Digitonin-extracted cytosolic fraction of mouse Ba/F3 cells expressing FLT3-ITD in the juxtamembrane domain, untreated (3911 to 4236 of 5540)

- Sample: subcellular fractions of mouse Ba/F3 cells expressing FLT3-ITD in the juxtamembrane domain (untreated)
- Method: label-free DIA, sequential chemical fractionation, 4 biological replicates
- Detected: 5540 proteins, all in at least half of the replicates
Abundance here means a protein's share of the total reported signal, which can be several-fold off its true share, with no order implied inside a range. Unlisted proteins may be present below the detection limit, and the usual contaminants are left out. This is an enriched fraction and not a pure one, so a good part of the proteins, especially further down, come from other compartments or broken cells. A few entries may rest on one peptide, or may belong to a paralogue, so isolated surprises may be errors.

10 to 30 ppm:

| gene | description | usual location |
| --- | --- | --- |
| 1600014C10Rik |  |  |
| 6030458C11Rik |  |  |
| Acsl5 | Long-chain-fatty-acid--CoA ligase 5 | mitochondrion and endoplasmic reticulum |
| Acy3 | N-acyl-aromatic-L-amino acid amidohydrolase (carboxylate-forming) | apical cell membrane and cytoplasm |
| Add2 | Beta-adducin | cytoplasm and cytoskeleton |
| Ago1 | Protein argonaute-1 | cytoplasm and p-body |
| Agps | Alkyldihydroxyacetonephosphate synthase, peroxisomal | peroxisome |
| Akap11 |  |  |
| Akap9 | A-kinase anchor protein 9 | Golgi and cytoplasm |
| Ammecr1l | AMMECR1-like protein |  |
| Angel2 | Protein angel homolog 2 |  |
| Arhgap21 | Rho GTPase-activating protein 21 | Golgi and cell junction |
| Arpc1a | Actin-related protein 2/3 complex subunit 1A | cytoplasm and cytoskeleton |
| Asf1a | Histone chaperone ASF1A | nucleus and chromosome |
| Ass1 | Argininosuccinate synthase | cytoplasm and cytosol |
| Asxl1 | Polycomb group protein ASXL1 | nucleus |
| Atg10 | Ubiquitin-like-conjugating enzyme ATG10 | cytoplasm |
| Atg101 | Autophagy-related protein 101 | cytoplasm and preautophagosomal structure |
| Atg12 | Ubiquitin-like protein ATG12 | cytoplasm and preautophagosomal structure membrane |
| Atg13 | Autophagy-related protein 13 | cytoplasm and cytosol |
| Atg16l1 | Autophagy-related protein 16-1 | cytoplasm and preautophagosomal structure membrane |
| Atp11b | Phospholipid-transporting ATPase IF | recycling endosome membrane and early endosome |
| Atp13a3 | Polyamine-transporting ATPase 13A3 | recycling endosome membrane and early endosome membrane |
| Atp6ap1 | V-type proton ATPase subunit S1 | endoplasmic reticulum and cytoplasmic vesicle |
| AW551984 | von Willebrand factor A domain-containing protein 5A |  |
| B2m | Beta-2-microglobulin | secreted |
| Bax | Apoptosis regulator BAX | mitochondrion and cytoplasm |
| Baz2b | Bromodomain adjacent to zinc finger domain protein 2B | nucleus |
| Bcar1 | Breast cancer anti-estrogen resistance protein 1 | cell junction and focal adhesion |
| Bcl10 | B-cell lymphoma/leukemia 10 | cytoplasm and membrane raft |
| Bloc1s1 | Biogenesis of lysosome-related organelles complex 1 subunit 1 | mitochondrion and cytoplasm |
| Bms1 |  |  |
| Bphl | Serine hydrolase BPHL | mitochondrion |
| Brd2 | Bromodomain-containing protein 2 | nucleus and chromosome |
| Brf1 | Transcription factor IIIB 90 kDa subunit | nucleus |
| Bsdc1 | BSD domain-containing protein 1 |  |
| Cactin | Splicing factor Cactin | nucleus and cytoplasm |
| Cc2d1a | Coiled-coil and C2 domain-containing protein 1A | cytoplasm and nucleus |
| Ccdc59 | Thyroid transcription factor 1-associated protein 26 | nucleus |
| Ccdc9 | Coiled-coil domain-containing protein 9 |  |
| Ccdc92 | Coiled-coil domain-containing protein 92 | cytoplasm and cytoskeleton |
| Ccnt2 | Cyclin-T2 | cytoplasm and perinuclear region |
| Cd3eap |  |  |
| Cdk10 | Cyclin-dependent kinase 10 | cytoplasm and cytoskeleton |
| Cdk13 | Cyclin-dependent kinase 13 | nucleus |
| Cdkn1b | Cyclin-dependent kinase inhibitor 1B | nucleus and cytoplasm |
| Cdpf1 | Cysteine-rich DPF motif domain-containing protein 1 |  |
| Cemip2 | Cell surface hyaluronidase | cell membrane |
| Cgas | Cyclic GMP-AMP synthase | nucleus and chromosome |
| Chd1 | Chromodomain-helicase-DNA-binding protein 1 | nucleus and cytoplasm |
| Chmp1a | Charged multivesicular body protein 1a | cytoplasm and endosome membrane |
| Chmp5 | Charged multivesicular body protein 5 | cytoplasm and cytosol |
| Clcn5 | H(+)/Cl(-) exchange transporter 5 | Golgi and endosome membrane |
| Cnot6 | CCR4-NOT transcription complex subunit 6 | cytoplasm and nucleus |
| Cradd | Death domain-containing protein CRADD | cytoplasm and nucleus |
| Crbn | Protein cereblon | cytoplasm and nucleus |
| Crebbp | Histone lysine acetyltransferase CREBBP | cytoplasm and nucleus |
| Crocc | Rootletin | cytoplasm and cytoskeleton |
| Csad | Cysteine sulfinic acid decarboxylase |  |
| Ctcf | Transcriptional repressor CTCF | nucleus and nucleoplasm |
| Cwc25 | Pre-mRNA-splicing factor CWC25 homolog | nucleus |
| Cyth2 | Cytohesin-2 | cell membrane and cytoplasm |
| D8Ertd738e | Leydig cell tumor 10 kDa protein homolog |  |
| Daglb | Diacylglycerol lipase-beta | cell membrane |
| Dalrd3 | DALR anticodon-binding domain-containing protein 3 |  |
| Dbt | Lipoamide acyltransferase component of branched-chain alpha-keto acid dehydrogenase complex, mitochondrial | mitochondrion |
| Dcaf10 | DDB1- and CUL4-associated factor 10 |  |
| Dcaf11 | DDB1- and CUL4-associated factor 11 |  |
| Dcaf6 | DDB1- and CUL4-associated factor 6 | nucleus |
| Dcp2 | m7GpppN-mRNA hydrolase | cytoplasm and p-body |
| Ddx10 | Probable ATP-dependent RNA helicase DDX10 | cytoplasm and nucleus |
| Dennd1b | DENN domain-containing protein 1B | cytoplasm and cytosol |
| Dennd3 | DENN domain-containing protein 3 | cytoplasm |
| Dhx34 | Probable ATP-dependent RNA helicase DHX34 |  |
| Dhx35 |  |  |
| Dnaja3 | DnaJ homolog subfamily A member 3, mitochondrial | mitochondrion and cytoplasm |
| Dnajc12 | DnaJ homolog subfamily C member 12 | cytoplasm |
| Dock1 | Dedicator of cytokinesis protein 1 | cytoplasm and membrane |
| Dph7 | Diphthine methyltransferase |  |
| Dtd1 | D-aminoacyl-tRNA deacylase 1 | nucleus and cytoplasm |
| Dtl | Denticleless protein homolog | nucleus and cytoplasm |
| Dvl1 | Segment polarity protein dishevelled homolog DVL-1 | cell membrane and cytoplasm |
| Dvl3 | Segment polarity protein dishevelled homolog DVL-3 | cytoplasm |
| E2f8 | Transcription factor E2F8 | nucleus |
| Egfl7 | Epidermal growth factor-like protein 7 | secreted and extracellular space |
| Elof1 | Transcription elongation factor 1 homolog | nucleus and chromosome |
| Ess2 | Splicing factor ESS-2 homolog | nucleus |
| Esyt2 | Extended synaptotagmin-2 | cell membrane and endoplasmic reticulum |
| Fam111a | Serine protease FAM111A | nucleus and chromosome |
| Fam117b | Protein FAM117B |  |
| Fam168b | Myelin-associated neurite-outgrowth inhibitor | cytoplasm and perinuclear region |
| Fam76a | Protein FAM76A |  |
| Fam83h | Protein FAM83H | cytoplasm and cytoskeleton |
| Fanca | Fanconi anemia group A protein homolog | nucleus and cytoplasm |
| Fbh1 | F-box DNA helicase 1 | nucleus and chromosome |
| Fbxo21 | F-box only protein 21 |  |
| Fbxo5 | F-box only protein 5 | nucleus and cytoplasm |
| Fbxw11 | F-box/WD repeat-containing protein 11 | cytoplasm and nucleus |
| Fem1aa | Protein fem-1 homolog A-A | mitochondrion and cytoplasm |
| Fem1b | Protein fem-1 homolog B | cytoplasm and nucleus |
| Fig4 | Polyphosphoinositide phosphatase | endosome membrane |
| Fis1 | Mitochondrial fission 1 protein | mitochondrion and peroxisome |
| Foxp1 | Forkhead box protein P1 | nucleus |
| Gata2 | Endothelial transcription factor GATA-2 | nucleus |
| Gatd1 | Glutamine amidotransferase-like class 1 domain-containing protein 1 | secreted and early endosome |
| Gcfc2 | Intron Large complex component GCFC2 | nucleus and nucleoplasm |
| Gemin8 | Gem-associated protein 8 | nucleus and gem |
| Gga2 | ADP-ribosylation factor-binding protein GGA2 | Golgi and endosome membrane |
| Gga3 | ADP-ribosylation factor-binding protein GGA3 | Golgi and endosome membrane |
| Ggps1 | Geranylgeranyl pyrophosphate synthase | cytoplasm and perinuclear region |
| Gosr2 | Golgi SNAP receptor complex member 2 | Golgi and endoplasmic reticulum |
| Gsk3b | Glycogen synthase kinase-3 beta | cytoplasm and nucleus |
| Gtf3c2 | General transcription factor 3C polypeptide 2 | nucleus |
| Hemgn | Hemogen | nucleus |
| Hmg20a | High mobility group protein 20A | nucleus |
| Homer3 | Homer protein homolog 3 | cytoplasm and postsynaptic density |
| Hps3 | BLOC-2 complex member HPS3 | cytoplasm and cytosol |
| Hsd17b10 | 3-hydroxyacyl-CoA dehydrogenase type-2 | mitochondrion |
| Hsf1 | Heat shock factor protein 1 | nucleus and cytoplasm |
| Ift22 | Intraflagellar transport protein 22 homolog | cell projection and cilium |
| Inpp1 | Inositol polyphosphate 1-phosphatase |  |
| Ints10 | Integrator complex subunit 10 | nucleus |
| Ints12 | Integrator complex subunit 12 | nucleus |
| Ints4 | Integrator complex subunit 4 | nucleus and cytoplasm |
| Iqsec2 | IQ motif and SEC7 domain-containing protein 2 | cytoplasm |
| Iscu | Iron-sulfur cluster assembly enzyme ISCU | mitochondrion |
| Itgb6 | Integrin beta-6 | cell membrane and cell junction |
| Kdm4c | Lysine-specific demethylase 4C | nucleus |
| Kdm5c | Lysine-specific demethylase 5C | nucleus |
| Kif14 | Kinesin-like protein KIF14 | nucleus and cytoplasm |
| Kif1b | Kinesin-like protein KIF1B | cytoplasm and cytoskeleton |
| Kifap3 | Kinesin-associated protein 3 |  |
| Klc4 | Kinesin light chain 4 | cytoplasm and cytoskeleton |
| Klhl26 | Kelch-like protein 26 |  |
| Klhl42 | Kelch-like protein 42 | cytoplasm and cytoskeleton |
| Knstrn | Small kinetochore-associated protein | nucleus and chromosome |
| Kyat1 | Kynurenine--oxoglutarate transaminase 1 | cytoplasm and cytosol |
| Lacc1 | Purine nucleoside phosphorylase LACC1 | cytoplasm and nucleus |
| Ldb1 | LIM domain-binding protein 1 | nucleus |
| Lpin2 | Phosphatidate phosphatase LPIN2 | nucleus and cytoplasm |
| Lrrc58 | Leucine-rich repeat-containing protein 58 |  |
| Lrsam1 | E3 ubiquitin-protein ligase LRSAM1 | cytoplasm |
| Lztfl1 | Leucine zipper transcription factor-like protein 1 | cytoplasm |
| Maged1 | Melanoma-associated antigen D1 | nucleus and cytoplasm |
| Maged2 |  |  |
| Map3k1 | Mitogen-activated protein kinase kinase kinase 1 |  |
| Map3k2 | Mitogen-activated protein kinase kinase kinase 2 | cytoplasm and nucleus |
| Map4k2 | Mitogen-activated protein kinase kinase kinase kinase 2 | cytoplasm and basolateral cell membrane |
| Mapk9 | Mitogen-activated protein kinase 9 | cytoplasm and nucleus |
| Mapkap1 | Target of rapamycin complex 2 subunit MAPKAP1 | cell membrane and endoplasmic reticulum |
| Mcf2l | Guanine nucleotide exchange factor DBS | cytoplasm and cell membrane |
| Mcts1 | Malignant T-cell-amplified sequence 1 | cytoplasm |
| Med11 | Mediator of RNA polymerase II transcription subunit 11 | nucleus |
| Med6 | Mediator of RNA polymerase II transcription subunit 6 | nucleus |
| Mef2a | Myocyte-specific enhancer factor 2A | nucleus |
| Mgrn1 | E3 ubiquitin-protein ligase MGRN1 | early endosome and cytoplasm |
| Mitd1 | MIT domain-containing protein 1 | late endosome membrane and midbody |
| Mknk1 | MAP kinase-interacting serine/threonine-protein kinase 1 |  |
| Mkrn2 | E3 ubiquitin-protein ligase makorin-2 | cytoplasm and nucleus |
| Mlf2 | Myeloid leukemia factor 2 | cytoplasm and nucleus |
| Mmtag2 | Multiple myeloma tumor-associated protein 2 homolog |  |
| Mnd1 | Meiotic nuclear division protein 1 homolog | nucleus |
| Mospd2 | Motile sperm domain-containing protein 2 | endoplasmic reticulum |
| Mrnip | MRN complex-interacting protein | nucleus and nucleoplasm |
| Mrpl38 | Large ribosomal subunit protein mL38 | mitochondrion |
| Mrpl46 | Large ribosomal subunit protein mL46 | mitochondrion |
| Mrps30 | Large ribosomal subunit protein mL65 | mitochondrion |
| Myl6b | Myosin light chain 6B |  |
| Mysm1 | Deubiquitinase MYSM1 | nucleus and cytoplasm |
| Nckipsd | NCK-interacting protein with SH3 domain | nucleus |
| Necap1 | Adaptin ear-binding coat-associated protein 1 | cytoplasmic vesicle and clathrin-coated vesicle membrane |
| Nedd1 | Protein NEDD1 | cytoplasm and cytoskeleton |
| Nek1 | Serine/threonine-protein kinase Nek1 | nucleus and cytoplasm |
| Neu1 | Sialidase-1 | lysosome and cell membrane |
| Nf1 | Neurofibromin | nucleus and nucleolus |
| Nfatc3 | Nuclear factor of activated T-cells, cytoplasmic 3 | cytoplasm and nucleus |
| Nfil3 | Nuclear factor interleukin-3-regulated protein | nucleus |
| Nfx1 | Transcriptional repressor NF-X1 | nucleus |
| Nkap | NF-kappa-B-activating protein | nucleus |
| Nkapd1 |  |  |
| Nlrp1b |  |  |
| Nme3 | Nucleoside diphosphate kinase 3 | mitochondrion and cytoplasm |
| Nmi | N-myc-interactor | cytoplasm and nucleus |
| Npat | Protein NPAT | nucleus |
| Nsmce2 | E3 SUMO-protein ligase NSE2 | nucleus and chromosome |
| Nup160 | Nuclear pore complex protein Nup160 | nucleus and nuclear pore complex |
| Ofd1 | Centriole and centriolar satellite protein OFD1 | cytoplasm and cytoskeleton |
| Osbpl2 | Oxysterol-binding protein-related protein 2 | cytoplasm and cytosol |
| Otud5 | OTU domain-containing protein 5 | nucleus |
| P2rx1 | P2X purinoceptor 1 | cell membrane |
| P3h1 | Prolyl 3-hydroxylase 1 | endoplasmic reticulum and secreted |
| Pan3 | PAN2-PAN3 deadenylation complex subunit Pan3 | cytoplasm and p-body |
| Parp9 | Protein mono-ADP-ribosyltransferase PARP9 | cytoplasm and cytosol |
| Pask | PAS domain-containing serine/threonine-protein kinase | cytoplasm and nucleus |
| Pex5 | Peroxisomal targeting signal 1 receptor | cytoplasm and cytosol |
| Phf10 | PHD finger protein 10 | nucleus |
| Phf8 | Histone lysine demethylase PHF8 | nucleus and nucleolus |
| Pik3ca | Phosphatidylinositol 4,5-bisphosphate 3-kinase catalytic subunit alpha isoform |  |
| Plch1 | 1-phosphatidylinositol 4,5-bisphosphate phosphodiesterase eta-1 | cytoplasm and membrane |
| Plekhf2 | Pleckstrin homology domain-containing family F member 2 | early endosome membrane and endoplasmic reticulum |
| Pmpca | Mitochondrial-processing peptidase subunit alpha | mitochondrion |
| Pms1 |  |  |
| Pold4 | DNA polymerase delta subunit 4 | nucleus |
| Polr3d | DNA-directed RNA polymerase III subunit RPC4 | nucleus |
| Polr3g | DNA-directed RNA polymerase III subunit RPC7 | nucleus and cytoplasm |
| Ppp2ca | Serine/threonine-protein phosphatase 2A catalytic subunit alpha isoform | cytoplasm and nucleus |
| Prelid1 | PRELI domain-containing protein 1, mitochondrial | mitochondrion |
| Prkce | Protein kinase C epsilon type | cytoplasm and cytoskeleton |
| Proser1 | Proline and serine-rich protein 1 |  |
| Prr14l |  |  |
| Prrc2b | Protein PRRC2B |  |
| Psmc3ip | Homologous-pairing protein 2 homolog | nucleus |
| Ptpn1 | Tyrosine-protein phosphatase non-receptor type 1 | endoplasmic reticulum |
| R3hdm4 | R3H domain-containing protein 4 | nucleus |
| Rab43 | Ras-related protein Rab-43 | cytoplasmic vesicle and phagosome |
| Rab5b | Ras-related protein Rab-5B | cell membrane and early endosome membrane |
| Rab8a | Ras-related protein Rab-8A | cell membrane and Golgi |
| Rad51c | DNA repair protein RAD51 homolog 3 | nucleus and cytoplasm |
| Rad51d | DNA repair protein RAD51 homolog 4 | nucleus and chromosome |
| Rala | Ras-related protein Ral-A | cell membrane and cleavage furrow |
| Ramac | RNA guanine-N7 methyltransferase activating subunit | nucleus |
| Rapgef1 |  |  |
| Rbsn | Rabenosyn-5 | cell membrane and early endosome membrane |
| Rcan1 | Calcipressin-1 |  |
| Rchy1 | RING finger and CHY zinc finger domain-containing protein 1 | nucleus and cytoplasm |
| Rcn2 | Reticulocalbin-2 | endoplasmic reticulum |
| Recql4 | ATP-dependent DNA helicase Q4 | cytoplasm and nucleus |
| Rere | Arginine-glutamic acid dipeptide repeats protein | nucleus and pml body |
| Rictor | Rapamycin-insensitive companion of mTOR | cell membrane and endoplasmic reticulum |
| Rnf10 | E3 ubiquitin-protein ligase RNF10 | cytoplasm and nucleus |
| Rnf14 | E3 ubiquitin-protein ligase RNF14 | cytoplasm and nucleus |
| Rnf214 | RING finger protein 214 |  |
| Rnf216 | E3 ubiquitin-protein ligase RNF216 | cytoplasm and cytoplasmic vesicle |
| Rraga | Ras-related GTP-binding protein A | cytoplasm and nucleus |
| Rreb1 | Ras-responsive element-binding protein 1 | nucleus |
| Rrp8 | Ribosomal RNA-processing protein 8 | nucleus and nucleolus |
| Rufy1 | RUN and FYVE domain-containing protein 1 | early endosome membrane |
| Sdhaf2 | Succinate dehydrogenase assembly factor 2, mitochondrial | mitochondrion |
| Senp6 | Sentrin-specific protease 6 | nucleus |
| Senp8 | Sentrin-specific protease 8 |  |
| Sephs2 | Selenide, water dikinase 2 |  |
| Serpinb1a | Leukocyte elastase inhibitor A | secreted and cytoplasm |
| Sesn1 | Sestrin-1 | nucleus and cytoplasm |
| Sestd1 | SEC14 domain and spectrin repeat-containing protein 1 |  |
| Sgf29 | SAGA-associated factor 29 | nucleus |
| Sgk3 | Serine/threonine-protein kinase Sgk3 | cytoplasmic vesicle and early endosome |
| Slc25a31 | ADP/ATP translocase 4 | mitochondrion and membrane |
| Slc35b2 | Adenosine 3'-phospho 5'-phosphosulfate transporter 1 | Golgi |
| Slc38a2 | Sodium-coupled neutral amino acid symporter 2 | cell membrane |
| Smg5 | Nonsense-mediated mRNA decay factor SMG5 | cytoplasm and nucleus |
| Smg6 | Telomerase-binding protein EST1A | nucleus and nucleolus |
| Smyd2 | N-lysine methyltransferase SMYD2 | cytoplasm and cytosol |
| Snip1 | Smad nuclear-interacting protein 1 | nucleus |
| Snrnp27 | U4/U6.U5 small nuclear ribonucleoprotein 27 kDa protein | nucleus |
| Sos2 | Son of sevenless homolog 2 |  |
| Sp100 | Nuclear autoantigen Sp-100 | nucleus and pml body |
| Spout1 | 28S rRNA (uridine-N(3))-methyltransferase | cytoplasm and cytoskeleton |
| Spred1 | Sprouty-related, EVH1 domain-containing protein 1 | cell membrane and membrane |
| Spryd7 | SPRY domain-containing protein 7 |  |
| Stambpl1 | AMSH-like protease |  |
| Stim1 | Stromal interaction molecule 1 | cell membrane and endoplasmic reticulum |
| Stmn2 | Stathmin-2 | cytoplasm and perinuclear region |
| Stx8 | Syntaxin-8 | membrane |
| Stxbp3 | Syntaxin-binding protein 3 | cytoplasm and cytosol |
| Supt7l | STAGA complex 65 subunit gamma | nucleus |
| Tab2 | TGF-beta-activated kinase 1 and MAP3K7-binding protein 2 | membrane and endosome membrane |
| Taf10 | Transcription initiation factor TFIID subunit 10 | nucleus |
| Taf15 |  |  |
| Taok1 | Serine/threonine-protein kinase TAO1 | cytoplasm |
| Tapbp | Tapasin | endoplasmic reticulum |
| Tarbp2 | RISC-loading complex subunit TARBP2 | cytoplasm and perinuclear region |
| Tarsl2 |  |  |
| Tax1bp3 | Tax1-binding protein 3 | cytoplasm and nucleus |
| Tbc1d8b | TBC1 domain family member 8B | cytoplasm and cytosol |
| Tcf3 | Transcription factor E2-alpha | nucleus |
| Ten1 | CST complex subunit TEN1 | nucleus and chromosome |
| Tent4b | Terminal nucleotidyltransferase 4B | nucleus and nucleolus |
| Tep1 | Telomerase protein component 1 | nucleus and chromosome |
| Thoc2 | THO complex subunit 2 | nucleus and cytoplasm |
| Tinf2 | TERF1-interacting nuclear factor 2 | nucleus and chromosome |
| Tjap1 | Tight junction-associated protein 1 | Golgi and cell junction |
| Tmed8 | Protein TMED8 |  |
| Tmem161b | Transmembrane protein 161B | cell membrane |
| Tmem176b | Transmembrane protein 176B | nucleus |
| Tmem87a | Transmembrane protein 87A | cell membrane and Golgi |
| Tnip1 | TNFAIP3-interacting protein 1 | cytoplasm and nucleus |
| Togaram1 | TOG array regulator of axonemal microtubules protein 1 | cell projection and cilium |
| Tor3a | Torsin-3A | cytoplasm and endoplasmic reticulum |
| Trappc2l | Trafficking protein particle complex subunit 2-like protein | cytoplasm and perinuclear region |
| Trappc6b | Trafficking protein particle complex subunit 6B | Golgi and endoplasmic reticulum |
| Trmt10a | tRNA methyltransferase 10 homolog A | nucleus and nucleolus |
| Trpc4ap | Short transient receptor potential channel 4-associated protein | cytoplasm and perinuclear region |
| Trrap | Transformation/transcription domain-associated protein | nucleus |
| Tsc2 | Tuberin | lysosome and cytoplasm |
| Tstd2 | Thiosulfate sulfurtransferase/rhodanese-like domain-containing protein 2 |  |
| Ttll11 | Tubulin polyglutamylase TTLL11 | cytoplasm and cytoskeleton |
| Ttyh3 | Protein tweety homolog 3 | cell membrane |
| Txnl4b | Thioredoxin-like protein 4B | nucleus |
| Ubxn4 | UBX domain-containing protein 4 | endoplasmic reticulum and nucleus |
| Uimc1 | BRCA1-A complex subunit RAP80 | nucleus |
| Ulk3 | Serine/threonine-protein kinase ULK3 | cytoplasm |
| Urgcp | Up-regulator of cell proliferation | cytoplasm and nucleus |
| Usb1 | U6 snRNA phosphodiesterase 1 | nucleus |
| Usp32 | Ubiquitin carboxyl-terminal hydrolase 32 | Golgi |
| Usp45 | Ubiquitin carboxyl-terminal hydrolase 45 | photoreceptor inner segment and cytoplasm |
| Utp14b | U3 small nucleolar RNA-associated protein 14 homolog B | nucleus and nucleolus |
| Vps13b | Intermembrane lipid transfer protein VPS13B | recycling endosome membrane and cytoplasmic vesicle |
| Vps8 | Vacuolar protein sorting-associated protein 8 homolog |  |
| Vrk3 | Serine/threonine-protein kinase VRK3 | nucleus and cytoplasm |
| Wdr3 | WD repeat-containing protein 3 | nucleus and nucleolus |
| Wdr34 |  |  |
| Wdr59 | GATOR2 complex protein WDR59 | lysosome |
| Wdtc1 | WD and tetratricopeptide repeats protein 1 |  |
| Wee1 | Wee1-like protein kinase | nucleus |
| Ylpm1 | YLP motif-containing protein 1 | nucleus |
| Zbtb11 | Zinc finger and BTB domain-containing protein 11 | nucleus and nucleolus |
| Zc3hav1l | Zinc finger CCCH-type antiviral protein 1-like |  |
| Zer1 | Protein zer-1 homolog |  |
| Zfand6 | AN1-type zinc finger protein 6 | cytoplasm |
| Zfp825 |  |  |
| Zfyve19 | Abscission/NoCut checkpoint regulator | cytoplasm and cytoskeleton |
| Zgpat | Zinc finger CCCH-type with G patch domain-containing protein | nucleus |
| Zmynd8 |  |  |
| Znf143 | Zinc finger protein 143 | nucleus |
| Znf511 | Zinc finger protein 511 | nucleus |
| Zswim8 | Zinc finger SWIM domain-containing protein 8 | cytoplasm and cytosol |